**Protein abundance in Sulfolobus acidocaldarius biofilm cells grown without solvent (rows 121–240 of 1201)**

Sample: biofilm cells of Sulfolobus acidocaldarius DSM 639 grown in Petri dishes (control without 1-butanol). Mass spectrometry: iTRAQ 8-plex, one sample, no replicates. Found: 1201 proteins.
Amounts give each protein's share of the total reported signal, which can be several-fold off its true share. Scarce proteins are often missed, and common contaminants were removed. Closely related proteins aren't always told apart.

| Gene name | Accession | Description | Abundance (%) |
| --- | --- | --- | --- |
| Saci_1156 | Q4J9M7 | Competence protein CoiA homolog, contains C-terminal PD-DExK nuclease domain | 0.2 |
| Saci_0863 | Q4JAE9 | agmatinase/arginase | 0.2 |
| Saci_0015 | Q4JCN4 | Deoxyribonuclease IV | 0.2 |
| Saci_0708 | Q4JAU2 | formate-phosphoribosylaminoimidazolecarboxamide ligase | 0.19 |
| Saci_0908 | Q4JAA9 | YbhB/YbcL family Raf kinase inhibitor-like protein | 0.19 |
| pyrB | Q55338 | Aspartate carbamoyltransferase catalytic subunit | 0.19 |
| Saci_1123 | Q4J9Q5 | short-chain acyl-CoA dehydrogenase | 0.19 |
| tyrS | Q4JCH6 | Tyrosine--tRNA ligase | 0.19 |
| Saci_1134 | Q4J9P5 | short-chain-enoyl-CoA hydratase | 0.19 |
| rps19 | Q4JB44 | Small ribosomal subunit protein uS19 | 0.19 |
| Saci_0778 | Q4JAM8 | porphobilinogen synthase | 0.19 |
| Saci_1861 | Q4J7R5 | caldariellaquinol oxidase (H+-transporting) (Cytochrome b) | 0.19 |
| Saci_0245 | Q4JC17 | 2-Methylcitrate dehydratase | 0.18 |
| Saci_1385 | Q4J913 | proteasome assembly chaperone family protein | 0.18 |
| rpl6 | O05637 | Large ribosomal subunit protein uL6 | 0.18 |
| Saci_1412 | Q4J8Y8 | Bifunctional aspartokinase/homoserine dehydrogenase | 0.18 |
| infB | P95691 | Probable translation initiation factor IF-2 | 0.18 |
| rps8e | Q4JAP5 | Small ribosomal subunit protein eS8 | 0.18 |
| Saci_1035 | Q4J9Y8 | oligopeptide-transporting ATPase | 0.18 |
| sod | Q08713 | Superoxide dismutase [Fe] | 0.18 |
| Saci_1941 | Q4J7I9 | Transposable element, IS605 OrfB family, contains RNAse H fold nuclease and Zn finger domains | 0.18 |
| rpl19e | O05639 | Large ribosomal subunit protein eL19 | 0.18 |
| rpl7ae | Q4J8P1 | Large ribosomal subunit protein eL8 | 0.18 |
| Saci_0058 | Q4JCJ2 | peroxiredoxin | 0.18 |
| Saci_0168 | Q4JC91 | NAD(P)- and CoA-binding protein | 0.18 |
| Saci_0539 | Q4JB92 | Putative methylthioribose-1-phosphate isomerase | 0.18 |
| rps7 | P17198 | Small ribosomal subunit protein uS7 | 0.18 |
| Saci_0131 | Q4JCC5 | DUF1641 domain-containing protein | 0.18 |
| Saci_1803 | Q4J7X2 | Conserved Prokaryal protein | 0.18 |
| rpl12 | P08055 | Large ribosomal subunit protein P1 | 0.18 |
| Saci_0882 | Q4JAD3 | Transcriptional regulator, contains HTH domain | 0.17 |
| Saci_0320 | Q4JBU3 | formate dehydrogenase, subunit alpha | 0.17 |
| Saci_0306 | Q4JBV7 | acetate-CoA ligase | 0.17 |
| gap | Q4J940 | Glyceraldehyde-3-phosphate dehydrogenase | 0.17 |
| Saci_1554 | Q4J8L1 | 30S ribosomal protein S26e | 0.17 |
| rpl10 | P35023 | Large ribosomal subunit protein uL10 | 0.17 |
| Saci_0899 | Q4JAB8 | Conserved protein | 0.17 |
| Saci_1034 | Q4J9Y9 | oligopeptide-transporting ATPase | 0.17 |
| Saci_0133 | Q4JCC3 | TrmB family transcriptional regulator | 0.17 |
| atpA | Q4J8L9 | A-type ATP synthase subunit A | 0.17 |
| rpl1 | P35024 | Large ribosomal subunit protein uL1 | 0.16 |
| ileS | P46215 | Isoleucine--tRNA ligase | 0.16 |
| rpl11 | P35025 | Large ribosomal subunit protein uL11 | 0.16 |
| Saci_1728 | Q4J853 | acetyl-CoA C-acetyltransferase | 0.16 |
| Saci_1468 | Q4J8U0 | DNA-binding protein Saci_1468 | 0.16 |
| rfcS | Q4JAB0 | Replication factor C small subunit | 0.16 |
| Saci_0208 | Q4JC52 | 2-oxoacid oxidoreductase (ferredoxin), subunit KorB | 0.16 |
| Saci_0963 | Q4JA55 | acetyl-CoA C-acetyltransferase | 0.15 |
| Saci_1638 | Q4J8D3 | Sulfolobus solfataricus metalloendopeptidase | 0.15 |
| Saci_0312 | Q4JBV1 | citrate (pro-3S)-lyase/(3S)-malyl-CoA thioesterase | 0.15 |
| Saci_1080 | Q4J9U4 | adenosinetriphosphatase | 0.15 |
| Saci_0845 | Q4JAG7 | Conserved protein | 0.15 |
| Saci_1142 | Q4J9N7 | Archaeal Nre protein | 0.15 |
| Saci_0181 | Q4JC79 | 1-deoxy-D-xylulose-5-phosphate synthase | 0.15 |
| trpA | Q4J8X8 | Tryptophan synthase alpha chain | 0.15 |
| Saci_0752 | Q4JAQ1 | HTH-type transcriptional regulator LysM | 0.15 |
| Saci_1320 | Q4J975 | Lhr-like ATP-dependent RNA helicase | 0.15 |
| Saci_0472 | Q4JBF1 | P-loop containing nucleoside triphosphate hydrolase | 0.15 |
| Saci_0227 | Q4JC33 | glyceraldehyde-3-phosphate dehydrogenase (NADP+) | 0.15 |
| Saci_2193 | Q4J6V3 | AbrB family transcriptional regulator | 0.15 |
| gatB | Q4JAU9 | Aspartyl/glutamyl-tRNA(Asn/Gln) amidotransferase subunit B | 0.15 |
| Saci_1759 | Q4J817 | acetyl-CoA C-acyltransferase | 0.15 |
| Saci_0057 | Q4JCJ3 | Bifunctional NAD(P)H-hydrate repair enzyme | 0.14 |
| Saci_1605 | Q4J8G1 | Nucleolar GTP-binding protein 1 | 0.14 |
| Saci_0225 | Q4JC35 | 2-dehydro-3-deoxy-phosphogluconate/2-dehydro-3-deoxy-6-phosphogalactonate aldolase | 0.14 |
| Saci_2295 | Q4J6K0 | catechol 2,3-dioxygenase | 0.14 |
| tpiA | Q4JCD8 | Triosephosphate isomerase | 0.14 |
| Saci_0149 | Q4JCA9 | NAD(P)H sulfur oxidoreductase (CoA-dependent) | 0.14 |
| Saci_2233 | Q4J6R2 | acetyl-CoA C-acetyltransferase | 0.14 |
| rps4e | O05634 | Small ribosomal subunit protein eS4 | 0.14 |
| Saci_0375 | Q4JBN8 | cytosol nonspecific dipeptidase | 0.14 |
| glnA | Q9HH09 | Glutamine synthetase | 0.14 |
| rps24e | Q4JAF9 | Small ribosomal subunit protein eS24 | 0.14 |
| Saci_0368 | Q4JBP5 | 5-oxoprolinase (ATP-hydrolysing) subunit B | 0.14 |
| leuC | Q4JC09 | 3-isopropylmalate dehydratase large subunit | 0.14 |
| gcvPA | Q4J915 | Probable glycine dehydrogenase (decarboxylating) subunit 1 | 0.14 |
| Saci_1269 | Q4J9B8 | Carbonic anhydrase | 0.14 |
| Saci_1586 | F2Z6C4 | Ribosome associated protein L47A | 0.14 |
| pcn2 | Q4J9A8 | DNA polymerase sliding clamp 2 | 0.14 |
| Saci_0249 | Q4JC13 | serine-pyruvate transaminase | 0.14 |
| Saci_0998 | Q4JA22 | adenine phosphoribosyltransferase | 0.14 |
| rps17e | Q4JAX5 | Small ribosomal subunit protein eS17 | 0.14 |
| ppa | P50308 | Inorganic pyrophosphatase | 0.14 |
| Saci_2345 | Q4J6F3 | NADH dehydrogenase subunit C | 0.14 |
| Saci_2301 | Q4J6J4 | tricorn core protease (archaea) | 0.13 |
| rpl15e | Q4JB20 | Large ribosomal subunit protein eL15 | 0.13 |
| Saci_0976 | Q4JA42 | AAA+ ATPase of MoxR-like family | 0.13 |
| Saci_0931 | Q4JA87 | [protein disulfide oxidoreductase]-disulfide oxidoreductase | 0.13 |
| Saci_0917 | Q4JAA0 | glyceraldehyde dehydrogenase (FAD-containing), small chain | 0.13 |
| psmA | Q4JB24 | Proteasome subunit alpha | 0.13 |
| Saci_2290 | Q4J6K4 | phenylacetate-CoA ligase | 0.13 |
| Saci_1224 | Q4J9G0 | Small nuclear ribonucleoprotein (snRNP) homolog | 0.13 |
| Saci_0138 | Q4JCB8 | translation elongation factor | 0.13 |
| Saci_1328 | Q4J969 | divalent-cation tolerance protein CutA | 0.13 |
| Saci_0238 | Q4JC24 | 3-oxoacyl-[acyl-carrier-protein] reductase | 0.13 |
| rpl14 | Q4JB50 | Large ribosomal subunit protein uL14 | 0.13 |
| Saci_1536 | Q4J8N6 | ABC-type multidrug transport system, ATPase component | 0.13 |
| Saci_1888 | Q4J7N8 | Uncharacterized protein | 0.13 |
| Saci_1545 | Q4J8M2 | Archaeal/vacuolar-type H+-ATPase subunit I | 0.13 |
| rps12 | P11524 | Small ribosomal subunit protein uS12 | 0.13 |
| Saci_2362 | Q4J6E1 | 5'-3' exoribonuclease | 0.13 |
| cysS | Q4JCA6 | Cysteine--tRNA ligase | 0.13 |
| Saci_1433 | Q4J8W8 | Uncharacterized protein | 0.13 |
| Saci_1421 | Q4J8Y0 | tryptophan synthase, beta chain | 0.13 |
| Saci_1033 | Q4J9Z0 | isovaleryl-CoA dehydrogenase | 0.12 |
| Saci_1644 | Q4J8C7 | NAD(P)H-quinone oxidoreductase subunit K | 0.12 |
| Saci_0841 | Q4JAH1 | 30S ribosomal protein S25e | 0.12 |
| albA | Q4J973 | DNA/RNA-binding protein Alba | 0.12 |
| Saci_2285 | Q4J6L0 | enoyl-CoA hydratase/2-(1,2-epoxy-1,2-dihydrophenyl)acetyl-CoA isomerase, subunit II | 0.12 |
| Saci_1283 | Q4J9A5 | tRNA G10 N-methylase Trm11 | 0.12 |
| Saci_1017 | Q4JA01 | Zn-dependent protease, component of TldD/TldE system | 0.12 |
| Saci_1211 | Q4J9H3 | von Willebrand factor type A domain-containing protein | 0.12 |
| Saci_1070 | Q4J9V3 | oxepin-CoA hydrolase | 0.12 |
| Saci_1588 | F2Z5Y7 | Transcriptional regulator | 0.12 |
| pfdA | P38617 | Prefoldin subunit alpha | 0.12 |
| Saci_1742 | Q4J833 | glyceraldehyde dehydrogenase (FAD-containing) | 0.12 |
| Saci_1608 | Q4J8F9 | phosphoribosylformylglycinamidine synthase, subunit S | 0.12 |
| Saci_1331 | Q4J964 | tRNA 4-demethylwyosine synthase (AdoMet-dependent) | 0.12 |
| Saci_1057 | Q4J9W7 | sphinganine-1-phosphate aldolase | 0.12 |
| glpK1 | Q4J9R1 | Glycerol kinase 1 | 0.12 |